Single-stranded DNA-binding protein 4 (SSBP4) in Homo sapiens

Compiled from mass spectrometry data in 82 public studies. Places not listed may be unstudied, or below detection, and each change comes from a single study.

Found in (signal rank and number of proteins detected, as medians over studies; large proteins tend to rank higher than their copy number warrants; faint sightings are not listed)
• IMR-90 cells  #1300 of 7500 (1 study)
• cortical plate  #1000 of 2600 (1 study)
• H460 cells  #2200 of 6500 (1 study)
• ventricular zone  #1400 of 2600 (1 study)
• dentate gyrus  #2200 of 4900 (1 study)
• PSN1 cells  #3000 of 8900 (1 study)
• Panc-1 cells  #3200 of 7000 (2 studies, 390 to 6000)
• K562 cells  #3400 of 7000 (7 studies, 2200 to 4700)
• SK-N-BE(2) cells  #3800 of 7600 (1 study)
• NCI-H660 cells  #4400 of 9500 (1 study)
• RKO cells  #3900 of 7000 (1 study)
• Jurkat cells  #3900 of 7000 (2 studies, 2800 to 5000)
• SH-SY5Y cells  #4100 of 7500 (2 studies, 4000 to 4100)
• T2 cells  #3300 of 4700 (1 study)
• HEK293T cells  #4000 of 6800 (2 studies, 3800 to 4100)
• MV4-11 cells  #4400 of 8100 (2 studies, 2200 to 6500)
• lymphoma cell lines  #4700 of 9100 (1 study)
• dermal fibroblasts  #3800 of 5900 (1 study)
• MEG-01 cells  #4300 of 7400 (1 study)
• A375 cells  #4300 of 7400 (2 studies, 4100 to 4500)
• telencephalic organoids  #3900 of 5900 (1 study)
• HEK293 cells  #4200 of 6800 (4 studies, 3600 to 4700)
• LNCaP cells  #4800 of 8800 (1 study)
• PC-3 cells  #4500 of 7600 (3 studies, 4300 to 4600)
• Ewing sarcoma cells  #4500 of 7300 (1 study)
• GSC456 glioblastoma stem cells  #4400 of 7000 (1 study)
• NB1 cells  #4300 of 6700 (1 study)
• pancreatic neuroendocrine neoplasm  #4400 of 7000 (1 study)
• MCF10A cells  #4300 of 6300 (1 study)
• iPSC-derived retinal pigment epithelium  #4700 of 7600 (1 study)
• iPSC-derived cardiomyocytes  #4500 of 6500 (1 study)
• HaCaT cells (Homo sapiens with Human alphaherpesvirus 1)  #4500 of 6600 (1 study)
• MCF-7 cells  #5100 of 7800 (3 studies, 4900 to 5200)
• SNU-C5 cells  #5200 of 8000 (1 study)
• foreskin fibroblasts  #5000 of 7200 (1 study)
• MDA-MB-231 cells  #5100 of 7700 (3 studies, 3700 to 5500)
• A2780 cells  #5100 of 7300 (1 study)
• SEM cells  #5400 of 8100 (1 study)
• SNU-C5 cells (Homo sapiens with Escherichia coli)  #5800 of 9100 (1 study)
• COR-L24 cells  #5600 of 8500 (1 study)
• TT cells  #5500 of 8100 (1 study)

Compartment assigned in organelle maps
• nucleus  U2OS cells, NCI-H1568 cells, NCI-H1975 cells, NCI-H2009 cells, HEK293 cells
• nucleosol  HCC827 cells, MCF7 cells, NCI-H322 cells

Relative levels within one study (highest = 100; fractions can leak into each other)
• CCRF-HSB-2 cells 100, ALL-PO cells 77, P12-ICHIKAWA cells 64, MOLT-16 cells 58, down to Kasumi-9 cells 11
• fractions of neural stem cells: nucleus 100, whole 52, cytosol 40

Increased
• EBV infection (2 days) vs uninfected — primary B cells isolated from human peripheral blood and cultured — 1.4-fold (n=3)
• EBV infection (4 days) vs uninfected — primary B cells isolated from human peripheral blood and cultured — 3.9-fold (n=3)
• EBV infection (7 days) vs uninfected — primary B cells isolated from human peripheral blood and cultured — 4.1-fold (n=3)
• EBV infection (14 days) vs uninfected — primary B cells isolated from human peripheral blood and cultured — 3.6-fold (n=3)
• EBV infection (28 days) vs uninfected — primary B cells isolated from human peripheral blood and cultured — 3.1-fold (n=3)
• embryoid bodies vs iPSCs — embryoid bodies differentiated from human hi12 iPSCs vs human hi12 induced pluripotent stem cells — 2.5-fold (n=3)
• day 1 vs day 0 of neuronal differentiation — H9 human embryonic stem cells differentiating into induced neurons by NGN2 induction — 1.5-fold (n=2)
• day 2 vs day 0 of neuronal differentiation — H9 human embryonic stem cells differentiating into induced neurons by NGN2 induction — 2.5-fold (n=2)
• day 4 vs day 0 of neuronal differentiation — H9 human embryonic stem cells differentiating into induced neurons by NGN2 induction — 3.5-fold (n=2)
• day 6 vs day 0 of neuronal differentiation — H9 human embryonic stem cells differentiating into induced neurons by NGN2 induction — 3.8-fold (n=2); this study has 3 more such comparisons
• differentiation day 2 (48 h) vs proliferating myoblasts (day -1) — immortalized human KM155C25 skeletal muscle satellite cells — 1.4-fold (n=3)
• differentiation day 3 (72 h) vs proliferating myoblasts (day -1) — immortalized human KM155C25 skeletal muscle satellite cells — 1.4-fold (n=3)
• 48 h after enzymatic dissociation vs undissociated monolayer — human induced pluripotent stem cell-derived retinal pigment epithelium monolayers — 1.4-fold (n=3)

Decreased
• covalent PIN1 inhibitor CL41 vs DMSO — cultured human cells — 1.9-fold (n=2)
• covalent PIN1 inhibitor CL71 vs DMSO — cultured human cells — 1.7-fold (n=2)
• orthochromatic stage vs polychromatophilic stage — FACS-sorted erythroid cells from in vitro differentiation of human CD34+ hematopoietic stem and progenitor cells — 1.9-fold (n=4)
• CB039 (24 h) vs DMSO — human HCT-116 colon cancer cells — 1.8-fold (n=4)
• auxin-induced UPF1 depletion (24 h) vs DMSO — human HCT116 cells with auxin-inducible degron-tagged UPF1 — 2-fold (n=4)
• MG132 vs DMSO in complete medium — human HEK293T cells — 1.7-fold (n=4)
• MLN4924 vs DMSO in complete medium — human HEK293T cells — 3-fold (n=4)
• MG132 vs DMSO in cysteine-free medium — human HEK293T cells — 1.7-fold (n=4)
• MLN4924 vs DMSO in cysteine-free medium — human HEK293T cells — 2-fold (n=4)
• venetoclax-azacitidine resistant subline vs parental — human HL-60 acute myeloid leukemia cells — 2.9-fold (n=4)
• replicative senescent vs proliferative, both ATP-supplemented — NP-40-insoluble fraction of human IMR90 lung fibroblasts — 1.5-fold (n=4)
• replicative senescent vs proliferative — total lysate of human IMR90 lung fibroblasts — 1.5-fold (n=4)
• Inflachromene (5 days) vs untreated — proliferative early-passage human IMR90 lung fibroblasts — 2.1-fold (n=3)
• DMAG-17 (3 days) vs untreated — proliferative early-passage human IMR90 lung fibroblasts — 1.9-fold (n=3)
• replicative senescent vs proliferative cells — human IMR90 lung fibroblasts — 1.6-fold (n=4)
• replicative senescence vs proliferative cells — human IMR90 lung fibroblasts — 1.5-fold (n=4)
• compound T (48 h) vs DMSO — human LNCaP cells — 1.8-fold (n=3)
• day 15 of differentiation vs day 0, wild type — human LUHMES cells differentiated towards neurons in culture — 2-fold (n=3)
• palbociclib (7 days) vs DMSO, in serum-containing medium — human MDA-MB-231 breast cancer cells — 1.8-fold (n=2)
• palbociclib (7 days) vs DMSO, serum-free medium for the last 24 h — human MDA-MB-231 breast cancer cells — 1.8-fold (n=3)
• MPP8 knockout vs non-targeting control — human SK-N-BE2 neuroblastoma cells expressing Cas9 — quantified only in NTC control (n=3)
• SW620 vs SW480 cells — human SW620 colorectal adenocarcinoma cells vs human SW480 colorectal adenocarcinoma cells — 1.6-fold (n=3)
• prostratin vs untreated — human U937 promonocytic cells — 1.4-fold (n=3)
• DON plus prostratin vs untreated — human U937 promonocytic cells — 1.5-fold (n=3)
• aging vs control — human WI-38 fibroblast cells — 1.6-fold

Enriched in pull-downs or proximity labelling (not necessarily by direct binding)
• EYA4-APEX vs cytosolic APEX — APEX proximity-labelling streptavidin pull-downs from human HEK293 cells expressing mu-opioid receptor — 8.5-fold (n=3)
• RPA70 pull-down vs IgG control — anti-RPA70 immunoprecipitates from FACS-sorted G1-phase human U-2 OS FUCCI cells vs anti-IgG control immunoprecipitates from FACS-sorted G1-phase human U-2 OS FUCCI cells — quantified only in RPA70 IP (n=4)

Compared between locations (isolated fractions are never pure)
• nucleus vs whole cell input — human neural stem cells — 1.9-fold higher (n=4)
• nucleus vs cytosol — human neural stem cells — 2.5-fold higher (n=4)
• PC3 vs 22RV1 cells, both vehicle controls in full medium — Homo sapiens — 2.9-fold lower (n=2)

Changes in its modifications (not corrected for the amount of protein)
• S341 phosphorylation (Q9BWG4): 4 days vs 0 min of differentiation — human pluripotent stem cells differentiating into cerebral organoids — 2.1-fold higher (n=4)
• S341 phosphorylation (Q9BWG4): 8 days vs 0 min of differentiation — human pluripotent stem cells differentiating into cerebral organoids — 2.4-fold higher (n=4)
• S342 phosphorylation (Q9BWG4): hypoxia and glucose deprivation vs normoxia and glucose-replete — human 5637 bladder cancer cells — 2.2-fold lower (n=3)
• S342 phosphorylation (Q9BWG4): CT45 siRNA vs control siRNA, untreated — human 59M ovarian cancer cells — 2-fold lower (n=4)
• S342 phosphorylation (Q9BWG4): 2 µM rosiglitazone vs solvent control — differentiated human SGBS adipocytes at day 12 — 2.5-fold lower (n=4)
• T355 phosphorylation (Q9BWG4): 10% serum (10 min) vs untreated — human BT-474 cells — 2-fold higher (n=4)
• T355 phosphorylation (Q9BWG4): 10% serum (10 min) vs untreated — human cardiac myocytes (HCM) in culture — 2.4-fold higher (n=4)
• T355 phosphorylation (Q9BWG4): VEGFA (15 min) vs untreated — human coronary artery endothelial cells in culture — 2.4-fold higher (n=4)
• T355 phosphorylation (Q9BWG4): 10% serum (10 min) vs untreated — human DLD-1 cells — 3.6-fold higher (n=4)
• T355 phosphorylation (Q9BWG4): 10% serum (10 min) vs untreated — human HaCaT cells — 2.1-fold higher (n=4)
• T355 phosphorylation (Q9BWG4): Salmonella infection (30 min) vs uninfected — human HCT116 cells — 1.7-fold higher (n=3)
• T355 phosphorylation (Q9BWG4): monkeypox virus infection (24 h) vs mock — human foreskin fibroblast HFF-1 cells — 1.6-fold lower (n=5)
• T355 phosphorylation (Q9BWG4): cisplatin for 24 h vs untreated, V5 control cells — human OVCAR5 ovarian cancer cells — 3.6-fold higher (n=4)
• T355 phosphorylation (Q9BWG4): cisplatin for 24 h vs untreated, V5-CT45 cells — human OVCAR5 ovarian cancer cells — 3.5-fold higher (n=4)